Title: Mus musculus Nlrp6 NACHT, LRR and PYD domains-containing protein 6

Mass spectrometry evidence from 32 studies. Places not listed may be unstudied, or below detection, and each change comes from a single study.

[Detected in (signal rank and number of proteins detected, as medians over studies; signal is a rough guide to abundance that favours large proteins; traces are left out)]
• cortical GFP-negative cells — rank 250 of 4700 (1 study)
• colon epithelium (Mus musculus with Citrobacter rodentium) — rank 1200 of 6300 (1 study)
• ileum — rank 1300 of 6100 (1 study)
• colon epithelial cells — rank 1400 of 6800 (3 studies, 1000 to 2800)
• intestinal villus — rank 640 of 1000 (1 study)
• intestinal crypts — rank 1200 of 3800 (2 studies, 1200 to 1300)
• proximal colon — rank 1700 of 5900 (1 study)
• jejunum — rank 1800 of 6700 (2 studies, 1600 to 2000)
• distal colon — rank 1700 of 6000 (1 study)
• small intestine — rank 2000 of 6900 (1 study)
• intestinal epithelial cells — rank 2600 of 7300 (1 study)
• intestine — rank 2700 of 7600 (3 studies, 1700 to 3400)
• intestinal organoids — rank 2300 of 5300 (2 studies, 2000 to 2500)
• small intestine epithelium — rank 2000 of 4200 (2 studies, 1200 to 2900)
• cecum — rank 2200 of 4200 (1 study)
• colon — rank 3200 of 7500 (5 studies, 2400 to 3800)
• large intestine — rank 4700 of 7300 (1 study)

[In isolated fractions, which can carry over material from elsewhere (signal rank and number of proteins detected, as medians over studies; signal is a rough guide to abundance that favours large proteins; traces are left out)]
• intestinal organoids, mitochondria — rank 500 of 2700 (1 study)

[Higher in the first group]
• differentiated enterocyte-like state (Wnt inhibition with IWP-2) vs crypt-like state (Wnt stimulation with CHIR99021) [mini-gut organoids grown from mouse Lgr5+ intestinal stem cells in Matrigel]: 4.5x (n=3)
• differentiated (Wnt inhibition, IWP-2) vs crypt-like (Wnt stimulation, CHIR99021) [mini-gut organoids grown in Matrigel from mouse Lgr5+ intestinal stem cells]: 4.5x (n=3)
• 4-OHT-induced Cdk8 deletion (Cdk8/19 knockout) vs ethanol vehicle [small intestinal organoids from VillinCreER T2 Cdk8 flox/flox Cdk19 knockout mice]: 1.8x (n=3)
• NPLC0393 vs no NPLC0393, both with CCl4 [liver of male C57BL/6 mice]: 1.5x (n=3)

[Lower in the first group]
• epithelial Dhps deletion vs floxed control, both infected with Citrobacter rodentium [isolated colonic epithelial cells of mice]: 3.7x (n=3)
• wild-type C. rodentium-attached cells (6 dpi) vs uninfected [EpCAM+ colonic epithelial cells sorted from distal colon of C57BL/6 mice]: 3.9x (n=3)
• CRM12 C. rodentium-attached cells (6 dpi) vs uninfected [EpCAM+ colonic epithelial cells sorted from distal colon of C57BL/6 mice]: 3.1x (n=3)
• Slc6a6 (TauT) knockout vs wild type [Lin-negative leukemia stem cells sorted from spleens of leukemic mice]: 2.7x (n=5)
• CCl4 vs olive oil control [liver of male C57BL/6 mice]: 1.7x (n=3)